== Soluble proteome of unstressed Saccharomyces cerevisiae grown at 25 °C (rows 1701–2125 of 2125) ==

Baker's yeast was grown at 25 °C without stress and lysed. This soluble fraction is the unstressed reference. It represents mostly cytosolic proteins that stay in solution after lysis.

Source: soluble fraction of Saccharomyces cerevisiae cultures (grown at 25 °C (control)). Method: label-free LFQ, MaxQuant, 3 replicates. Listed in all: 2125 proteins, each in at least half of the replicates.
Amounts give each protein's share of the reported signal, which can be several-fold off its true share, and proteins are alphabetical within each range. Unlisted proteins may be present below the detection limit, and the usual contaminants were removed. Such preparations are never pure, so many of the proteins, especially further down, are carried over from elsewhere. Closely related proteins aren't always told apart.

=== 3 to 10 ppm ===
ADD37 [Q03233] [annotated in: cytoplasm]
ADH4 [P10127] [annotated in: mitochondrion]
ADI1 [Q03677] [annotated in: cytoplasm and nucleus]
AEP1 [P32493] [annotated in: mitochondrion]
ARG5,6 [Q01217] [annotated in: mitochondrion]
ASK1 [P35734] [annotated in: nucleus and cytoplasm]
ATE1 [P16639] [annotated in: cytoplasm]
ATG18 [P43601] [annotated in: preautophagosomal structure membrane and vacuole]
ATG4 [P53867] [annotated in: cytoplasm and nucleus]
ATP12 [P22135] [annotated in: mitochondrion]
AVL9 [Q12500] [annotated in: cytoplasm]
BEM3 [P32873] [annotated in: cytoplasm]
BET3 [P36149] [annotated in: Golgi and endoplasmic reticulum]
BIM1 [P40013] [annotated in: cytoplasm and cytoskeleton]
BNI4 [P53858]
BRE1 [Q07457] [annotated in: nucleus]
BTS1 [Q12051] [annotated in: cytoplasm]
BUD16 [P39988] [annotated in: cytoplasm and nucleus]
BUD4 [P47136] [annotated in: bud neck]
BUD7 [Q08754] [annotated in: Golgi]
CAB1 [Q04430] [annotated in: cytoplasm and nucleus]
CDC1 [P40986] [annotated in: membrane]
CDC26 [P14724] [annotated in: nucleus]
CDC34 [P14682] [annotated in: cytoplasm and nucleus]
CDC53 [Q12018] [annotated in: cytoplasm and nucleus]
CEM1 [P39525] [annotated in: mitochondrion]
CFT2 [Q12102] [annotated in: nucleus]
CIT2 [P08679] [annotated in: cytoplasm and peroxisome]
CLA4 [P48562]
CMR1 [Q12510] [annotated in: cytoplasm and nucleus]
CNS1 [P33313] [annotated in: cytoplasm]
COG6 [P53959] [annotated in: Golgi]
CPR2 [P23285] [annotated in: secreted]
CRH1 [P53301] [annotated in: secreted and cell wall]
CTO1 [P25616]
CTR86 [P25355] [annotated in: cytoplasm]
CYK3 [Q07533] [annotated in: cytoplasm and bud neck]
DAM1 [P53267] [annotated in: nucleus and cytoplasm]
DAS2 [Q12084] [annotated in: cytoplasm and nucleus]
DIG1 [Q03063] [annotated in: nucleus]
DMA1 [P38823] [annotated in: cytoplasm]
DML1 [Q03652] [annotated in: cytoplasm and mitochondrion]
DPH1 [P40487] [annotated in: cytoplasm]
DUN1 [P39009] [annotated in: nucleus]
DUT1 [P33317]
EAF5 [P39995] [annotated in: nucleus]
EAF7 [P53911] [annotated in: nucleus]
ECM15 [P35195] [annotated in: cytoplasm and nucleus]
ECM21 [P38167] [annotated in: cytoplasm]
ECM31 [P38122]
ECM4 [P36156] [annotated in: cytoplasm]
ELO3 [P40319] [annotated in: endoplasmic reticulum]
ERG1 [P32476] [annotated in: microsome membrane and endoplasmic reticulum]
ERG11 [P10614] [annotated in: endoplasmic reticulum]
ERO1 [Q03103] [annotated in: endoplasmic reticulum]
ERP2 [P39704] [annotated in: endoplasmic reticulum]
ERV46 [P39727] [annotated in: endoplasmic reticulum and Golgi]
FAD1 [P38913] [annotated in: cytoplasm]
FAF1 [P40546] [annotated in: nucleus and nucleolus]
FET5 [P43561] [annotated in: cell membrane]
FHL1 [P39521] [annotated in: nucleus]
FMN1 [Q03778] [annotated in: microsome and mitochondrion]
FPK1 [P53739] [annotated in: cytoplasm and cell membrane]
GCD7 [P32502] [annotated in: cytoplasm and cytosol]
GCY1 [P14065] [annotated in: cytoplasm]
GDE1 [Q02979] [annotated in: cytoplasm]
GEA1 [P47102] [annotated in: cytoplasm and cytosol]
GET2 [P40056] [annotated in: endoplasmic reticulum and Golgi]
GID8 [P40208] [annotated in: nucleus and cytoplasm]
GIP3 [Q03016] [annotated in: cytoplasm and endoplasmic reticulum]
GIS1 [Q03833] [annotated in: nucleus]
GIS2 [P53849] [annotated in: cytoplasm]
GLE2 [P40066] [annotated in: nucleus and nuclear pore complex]
GPI8 [P49018] [annotated in: endoplasmic reticulum]
GPN2 [Q08726] [annotated in: cytoplasm]
GRS2 [Q06817] [annotated in: cytoplasm]
GYL1 [Q04322] [annotated in: cytoplasm and bud]
GZF3 [P42944] [annotated in: nucleus]
HAL5 [P38970]
HAT2 [P39984] [annotated in: cytoplasm and nucleus]
HHT1 [P61830] [annotated in: nucleus and chromosome]
HSL7 [P38274] [annotated in: bud neck]
HSM3 [P38348] [annotated in: cytoplasm]
HUB1 [Q6Q546]
HXT7/HXT6 [P39004] [annotated in: membrane]
IBA57 [P47158] [annotated in: mitochondrion]
IDS2 [P46958]
IES2 [P40154] [annotated in: nucleus]
IMP3 [P32899] [annotated in: nucleus and nucleolus]
ISA2 [Q12425] [annotated in: mitochondrion]
ISW2 [Q08773] [annotated in: nucleus]
ITC1 [P53125] [annotated in: nucleus]
IWR1 [Q07532] [annotated in: cytoplasm and nucleus]
KEX1 [P09620] [annotated in: Golgi]
LAA1 [P39526] [annotated in: Golgi and cytoplasmic vesicle]
LOT5 [P34234] [annotated in: cytoplasm and nucleus]
MAF1 [P41910] [annotated in: cytoplasm and nucleus]
MAK31 [P23059]
MAM3 [Q12296] [annotated in: vacuole]
MCT1 [Q12283] [annotated in: mitochondrion]
MED4 [Q12343] [annotated in: nucleus]
MFT1 [P33441] [annotated in: nucleus]
MGA2 [P40578] [annotated in: membrane]
MIA40 [P36046] [annotated in: mitochondrion]
MIR1 [P23641] [annotated in: mitochondrion]
MKC7 [P53379] [annotated in: cell membrane]
MKT1 [P40850] [annotated in: cytoplasm and cytosol]
MLF3 [P32047] [annotated in: cytoplasm]
MMR1 [Q06324] [annotated in: bud tip and bud neck]
MNN1 [P39106] [annotated in: Golgi]
MNN9 [P39107] [annotated in: endoplasmic reticulum and Golgi]
MOG1 [P47123] [annotated in: nucleus]
MOT1 [P32333] [annotated in: mitochondrion and nucleus]
MPP6 [P53725] [annotated in: nucleus]
MRM1 [P25270] [annotated in: mitochondrion]
MRP7 [P12687] [annotated in: mitochondrion]
MRPL19 [P53875] [annotated in: mitochondrion]
MRPL24 [P36525] [annotated in: mitochondrion]
MSN4 [P33749] [annotated in: cytoplasm and nucleus]
MSS51 [P32335] [annotated in: mitochondrion]
MTQ2 [Q03920] [annotated in: cytoplasm and nucleus]
MTR3 [P48240] [annotated in: cytoplasm and nucleus]
MUM2 [P38236] [annotated in: cytoplasm and nucleus]
MZM1 [Q03429] [annotated in: mitochondrion]
NAB2 [P32505] [annotated in: nucleus and cytoplasm]
NAM9 [P27929] [annotated in: mitochondrion]
NBP2 [Q12163] [annotated in: cytoplasm]
NBP35 [P52920] [annotated in: cytoplasm and nucleus]
NBR9 [Q08954] [annotated in: cytoplasm]
NDI1 [P32340] [annotated in: mitochondrion]
NHP10 [Q03435] [annotated in: nucleus]
NIT2 [P47016] [annotated in: cytoplasm and mitochondrion]
NNR2 [P36059] [annotated in: cytoplasm]
NOP16 [P40007] [annotated in: nucleus and nucleolus]
NPR1 [P22211] [annotated in: cytoplasm]
NSI1 [Q12457] [annotated in: nucleus and nucleolus]
NST1 [P53935] [annotated in: cytoplasm]
NTA1 [P40354]
NUP116 [Q02630] [annotated in: nucleus and nuclear pore complex]
NUP84 [P52891] [annotated in: nucleus and nuclear pore complex]
NUT1 [P53114] [annotated in: nucleus]
NUT2 [Q06213] [annotated in: nucleus]
OCA4 [P25366]
ORC4 [P54791] [annotated in: nucleus]
OSH2 [Q12451] [annotated in: cell membrane and endoplasmic reticulum]
OST1 [P41543] [annotated in: endoplasmic reticulum]
OXR1 [Q08952] [annotated in: mitochondrion]
PAC10 [P48363]
PAH1 [P32567] [annotated in: cytoplasm and nucleus]
PCF11 [P39081] [annotated in: nucleus]
PDR17 [P53844] [annotated in: cytoplasm and microsome]
PEP1 [P32319] [annotated in: Golgi and prevacuolar compartment membrane]
PEP5 [P12868] [annotated in: vacuole]
PEP8 [P40335]
PEX5 [P35056] [annotated in: cytoplasm and cytosol]
PGD1 [P40356] [annotated in: nucleus]
PHB2 [P50085] [annotated in: mitochondrion]
PHO86 [P46956] [annotated in: membrane]
PIN3 [Q06449] [annotated in: cytoplasm and nucleus]
POF1 [P25576] [annotated in: cytoplasm and nucleus]
POL3 [P15436] [annotated in: nucleus]
POM152 [P39685] [annotated in: nucleus and nuclear pore complex]
POS5 [Q06892] [annotated in: mitochondrion]
PRP24 [P49960] [annotated in: nucleus]
PRP28 [P23394] [annotated in: cytoplasm and nucleus]
PRP40 [P33203] [annotated in: nucleus]
PRP6 [P19735] [annotated in: nucleus]
PRP8 [P33334] [annotated in: nucleus]
PWP1 [P21304]
PZF1 [P39933] [annotated in: nucleus]
RAD3 [P06839] [annotated in: nucleus]
RAD50 [P12753] [annotated in: nucleus and chromosome]
RAM1 [P22007] [annotated in: cytoplasm]
RAS2 [P01120] [annotated in: cell membrane]
RCM1 [P53972] [annotated in: nucleus and nucleolus]
RCN2 [Q12044] [annotated in: cytoplasm]
REF2 [P42073] [annotated in: nucleus]
REP1 [P03871] [annotated in: nucleus]
REX4 [Q08237] [annotated in: nucleus]
RFC4 [P40339] [annotated in: nucleus]
RHB1 [P25378] [annotated in: cell membrane]
RHO3 [Q00245] [annotated in: cell membrane]
RIM8 [P53179]
RKR1 [Q04781] [annotated in: nucleus and cytoplasm]
RNA14 [P25298] [annotated in: nucleus and cytoplasm]
RNH1 [Q04740]
RNH70 [P53331] [annotated in: nucleus]
RNY1 [Q02933] [annotated in: vacuole and cytoplasm]
RPA12 [P32529] [annotated in: nucleus and nucleolus]
RPD3 [P32561] [annotated in: cytoplasm and nucleus]
RRD2 [Q12461] [annotated in: cytoplasm]
RRF1 [P38771] [annotated in: mitochondrion]
RRP43 [P25359] [annotated in: cytoplasm and nucleus]
RRP8 [P38961] [annotated in: nucleus and nucleolus]
RSA4 [P25382] [annotated in: nucleus and nucleolus]
RSM24 [Q03976] [annotated in: mitochondrion]
RTT10 [Q08924] [annotated in: cytoplasm and endosome]
RTT103 [Q05543] [annotated in: nucleus]
SAC1 [P32368] [annotated in: endoplasmic reticulum and Golgi]
SAM35 [P14693] [annotated in: mitochondrion]
SDS22 [P36047] [annotated in: nucleus]
SDT1 [P53078]
SEC1 [P30619]
SEC62 [P21825] [annotated in: endoplasmic reticulum]
SEC72 [P39742] [annotated in: cytoplasm]
SEN1 [Q00416] [annotated in: nucleus]
SFB2 [P53953] [annotated in: cytoplasm and Golgi]
SFP1 [P32432] [annotated in: cytoplasm and nucleus]
SGF29 [P25554] [annotated in: nucleus]
SGF73 [P53165] [annotated in: nucleus and cytoplasm]
SHE4 [P51534] [annotated in: cytoplasm]
SKG3 [Q06315] [annotated in: cytoplasm and bud neck]
SLF1 [Q12034]
SNF12 [P53628] [annotated in: nucleus]
SNT1 [P25357] [annotated in: nucleus]
SNX4 [P47057] [annotated in: cytoplasm and cytosol]
SPB4 [P25808] [annotated in: nucleus and nucleolus]
SPP41 [P38904] [annotated in: nucleus]
SPT15 [P13393] [annotated in: nucleus]
SPT3 [P06844] [annotated in: nucleus and cytoplasm]
SSA4 [P22202] [annotated in: cytoplasm]
SSH1 [P38353] [annotated in: endoplasmic reticulum]
SSO1 [P32867] [annotated in: membrane]
STB1 [P42845] [annotated in: cytoplasm and nucleus]
STE50 [P25344]
STP3 [Q05937] [annotated in: nucleus]
STR2 [P47164] [annotated in: cytoplasm and nucleus]
SWC4 [P53201] [annotated in: nucleus]
SWD2 [P36104] [annotated in: nucleus and chromosome]
SYF1 [Q04048] [annotated in: nucleus]
TAD3 [Q9URQ3] [annotated in: cytoplasm and nucleus]
TAF1 [P46677] [annotated in: nucleus]
TAF10 [Q12030] [annotated in: nucleus]
TAF12 [Q03761] [annotated in: nucleus]
TAF4 [P50105] [annotated in: nucleus]
TAF8 [Q03750] [annotated in: nucleus]
TAH11 [P47112] [annotated in: cytoplasm and nucleus]
TAN1 [P53072] [annotated in: cytoplasm and nucleus]
TAO3 [P40468]
TCB1 [Q12466] [annotated in: cell membrane and endoplasmic reticulum]
TFG2 [P41896] [annotated in: nucleus]
THO2 [P53552] [annotated in: nucleus]
TIM10 [P87108] [annotated in: mitochondrion]
TIM44 [Q01852] [annotated in: mitochondrion]
TMA64 [Q04600]
TMT1 [P32643] [annotated in: cytoplasm]
TOM20 [P35180] [annotated in: mitochondrion]
TPK1 [P06244] [annotated in: cytoplasm and nucleus]
TPK2 [P06245]
TRA1 [P38811] [annotated in: nucleus]
TRM112 [P53738] [annotated in: cytoplasm and nucleus]
TRM13 [Q12383] [annotated in: cytoplasm and nucleus]
TRM9 [P49957] [annotated in: cytoplasm and nucleus]
TRP1 [P00912]
TRS31 [Q03337] [annotated in: Golgi and endoplasmic reticulum]
TRS33 [Q99394] [annotated in: Golgi and endoplasmic reticulum]
UBA3 [Q99344]
UBR1 [P19812]
UBX7 [P38349] [annotated in: endoplasmic reticulum]
UGA2 [P38067] [annotated in: cytoplasm]
ULS1 [Q08562] [annotated in: nucleus]
URN1 [Q06525] [annotated in: nucleus]
UTH1 [P36135] [annotated in: mitochondrion and secreted]
UTP21 [Q06078] [annotated in: nucleus and nucleolus]
UTP23 [Q12339] [annotated in: mitochondrion and nucleus]
VAC7 [P53950] [annotated in: vacuole]
VMA22 [P38784]
VPS28 [Q02767] [annotated in: cytoplasm and endosome]
VPS9 [P54787] [annotated in: cytoplasm]
VRG4/HVG1 [P40107] [annotated in: Golgi and cytoplasmic vesicle membrane]
VTS1 [Q08831] [annotated in: cytoplasm and cytosol]
WTM2 [Q12206]
WWM1 [P43582] [annotated in: cytoplasm and nucleus]
YAK1 [P14680] [annotated in: cytoplasm and nucleus]
YAP3 [P38749] [annotated in: cytoplasm and nucleus]
YBR197C [P38306]
YDR109C [Q04585]
YDR248C [Q03786] [annotated in: cytoplasm]
YDR262W [Q12331] [annotated in: vacuole]
YER079W [P40052]
YGR126W [P53274]
YGR250C [P53316]
YHM2 [Q04013] [annotated in: mitochondrion]
YIL108W [P40483] [annotated in: cytoplasm]
YIM1 [P28625] [annotated in: lipid droplet and mitochondrion]
YIP3 [P53633] [annotated in: Golgi and peroxisome]
YIP5 [P53108] [annotated in: membrane]
YKL023W [P36103] [annotated in: cytoplasm]
YKL063C [P35725]
YKU70 [P32807] [annotated in: nucleus and chromosome]
YLF2 [P38746] [annotated in: mitochondrion]
YME2 [P32843] [annotated in: mitochondrion]
YML096W [Q04489] [annotated in: cytoplasm]
YMR090W [Q04304] [annotated in: cytoplasm]
YMR102C [Q03177]
YNL011C [P53980]
YNR034W-A [Q3E841] [annotated in: cytoplasm]
YPL067C [Q02754] [annotated in: cytoplasm]
YPL247C [Q12523] [annotated in: cytoplasm and nucleus]
YPS7 [Q06325] [annotated in: cytoplasm and endoplasmic reticulum]
YRA2 [P36036] [annotated in: nucleus]
YRO2/MRH1 [P38079] [annotated in: membrane]
ZDS2 [P54786]

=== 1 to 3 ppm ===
ADP1 [P25371] [annotated in: endoplasmic reticulum]
ARG8 [P18544] [annotated in: mitochondrion]
AZF1 [P41696] [annotated in: nucleus and cytoplasm]
BNI1 [P41832] [annotated in: cell membrane and cell projection]
BOL1 [Q3E793] [annotated in: mitochondrion]
BRF1 [P29056] [annotated in: nucleus]
BUD2 [P33314]
BUD20 [Q08004] [annotated in: nucleus and cytoplasm]
CBK1 [P53894]
CCM1 [P48237] [annotated in: mitochondrion]
CHO1 [P08456] [annotated in: microsome membrane and endoplasmic reticulum]
CIR2 [Q08822] [annotated in: mitochondrion]
CNN1 [P43618] [annotated in: nucleus and chromosome]
COQ1 [P18900] [annotated in: mitochondrion]
CTS2 [Q06350] [annotated in: secreted]
CWC25 [P53854] [annotated in: nucleus]
DMA2 [P53924] [annotated in: cytoplasm]
EMP24 [P32803] [annotated in: endoplasmic reticulum and Golgi]
EMP70 [P32802] [annotated in: endosome membrane and vacuole]
ENB1 [Q08299] [annotated in: endosome membrane]
ENT4 [Q07872]
ESC2 [Q06340] [annotated in: cytoplasm and nucleus]
GCD14 [P46959] [annotated in: nucleus]
GDA1 [P32621] [annotated in: Golgi]
HXT1 [P32465] [annotated in: membrane]
IGO1 [P53897]
INO80 [P53115] [annotated in: nucleus]
IPI1 [P38803] [annotated in: nucleus]
LGE1 [Q02796] [annotated in: nucleus]
LIN1 [P38852] [annotated in: nucleus]
MAK10 [Q02197] [annotated in: cytoplasm]
MBP1 [P39678] [annotated in: nucleus]
MDM38 [Q08179] [annotated in: mitochondrion]
MET10 [P39692]
MFB1 [Q04922] [annotated in: mitochondrion]
MIT1 [P40002] [annotated in: cytoplasm and nucleus]
MNN2 [P38069] [annotated in: Golgi]
MPE1 [P35728] [annotated in: nucleus]
MRH4 [P53166] [annotated in: mitochondrion]
MSS4 [P38994] [annotated in: cell membrane]
MUD2 [P36084]
NRP1 [P32770] [annotated in: chromosome and nucleus]
PET10 [P36139] [annotated in: lipid droplet and membrane]
PFF1 [P38244] [annotated in: vacuole]
PHB1 [P40961] [annotated in: mitochondrion]
PPE1 [P38796]
PRP22 [P24384] [annotated in: nucleus]
PRP31 [P49704] [annotated in: nucleus]
PSF3 [Q12146] [annotated in: nucleus]
PSR1 [Q07800] [annotated in: cell membrane]
PTC1 [P35182] [annotated in: peroxisome]
RAD52 [P06778] [annotated in: nucleus]
RAD9 [P14737] [annotated in: nucleus]
RAV1 [P47104] [annotated in: endomembrane system]
RGD1 [P38339] [annotated in: cytoplasm]
RIM1 [P32445] [annotated in: mitochondrion]
RPP1 [P38786] [annotated in: nucleus]
RRD1 [P40454] [annotated in: cytoplasm and nucleus]
RSM25 [P40496] [annotated in: mitochondrion]
RTG1 [P32607] [annotated in: nucleus]
SAN1 [P22470]
SCD5 [P34758] [annotated in: membrane]
SEC3 [P33332]
SET5 [P38890] [annotated in: nucleus and chromosome]
SFH5 [P47008] [annotated in: cytoplasm and endoplasmic reticulum]
SIR3 [P06701] [annotated in: nucleus]
SLC1 [P33333] [annotated in: lipid droplet]
SLM1 [P40485] [annotated in: cell membrane]
SPC105 [P53148] [annotated in: nucleus and chromosome]
SPT7 [P35177] [annotated in: nucleus]
STE11 [P23561]
STT4 [P37297]
SYF2 [P53277] [annotated in: nucleus]
TGL3 [P40308] [annotated in: lipid droplet]
TGL4 [P36165] [annotated in: lipid droplet]
TMA17 [Q12513] [annotated in: cytoplasm and nucleus]
TOF2 [Q02208] [annotated in: nucleus]
VAM7 [P32912] [annotated in: vacuole]
VHS2 [P40463] [annotated in: cytoplasm]
VPS35 [P34110] [annotated in: membrane]
WHI4 [Q07655] [annotated in: cytoplasm]
YAE1 [P47118] [annotated in: cytoplasm and nucleus]
YBL086C [P38177]
YBP1 [P38315] [annotated in: cytoplasm]
YJL070C [P40361]
YKR045C [P36138] [annotated in: cytoplasm]
YLR407W [Q06070] [annotated in: cytoplasm and cell cortex]
YPP1 [P46951] [annotated in: cytoplasmic granule and cell membrane]
YPT10 [P38146] [annotated in: cell membrane and vesicle]

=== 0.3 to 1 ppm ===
ARK1 [P53974] [annotated in: cytoplasm and cytoskeleton]
CYC1 [P00044] [annotated in: mitochondrion]
GLN3 [P18494] [annotated in: nucleus]
GYP6 [P32806] [annotated in: cytoplasm]
IFH1 [P39520] [annotated in: nucleus]
MDR1 [P53258] [annotated in: cytoplasm]
MET4 [P32389] [annotated in: nucleus]
NCS6 [P53088] [annotated in: cytoplasm and mitochondrion]
PHO84 [P25297] [annotated in: cell membrane and vacuole]
RMD1 [Q03441] [annotated in: cytoplasm]
SBE22 [P38814] [annotated in: cytoplasm and Golgi]
SIR4 [P11978] [annotated in: nucleus]
SKO1 [Q02100] [annotated in: nucleus]
SNU71 [P53207] [annotated in: cytoplasm and nucleus]
TMA23 [Q03525] [annotated in: nucleus and nucleolus]
TOF1 [P53840] [annotated in: nucleus]
TPO1 [Q07824] [annotated in: cell membrane]
TRS120 [Q04183] [annotated in: Golgi]
TY1B-LR4 [P0C2I7] [annotated in: cytoplasm and nucleus]
VBA4 [Q04602] [annotated in: vacuole]
VHS3 [Q08438]
YJL133C-A [Q3E7A3] [annotated in: mitochondrion]
YPR204W/YLL066C/YLL067C/… [Q08995]
ZDS1 [P50111] [annotated in: cytoplasm]

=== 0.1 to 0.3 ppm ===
BUL1 [P48524] [annotated in: cytoplasm]
HIT1 [P46973]
PHA2 [P32452] [annotated in: cytoplasm]
UME6 [P39001] [annotated in: nucleus]
VPS27 [P40343] [annotated in: endosome membrane]
VTA1 [Q06263] [annotated in: cytoplasm and endosome membrane]

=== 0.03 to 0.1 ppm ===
YIF1 [P53845] [annotated in: endoplasmic reticulum and Golgi]

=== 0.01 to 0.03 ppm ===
HOT1 [Q03213] [annotated in: nucleus]
SSO2 [P39926] [annotated in: membrane]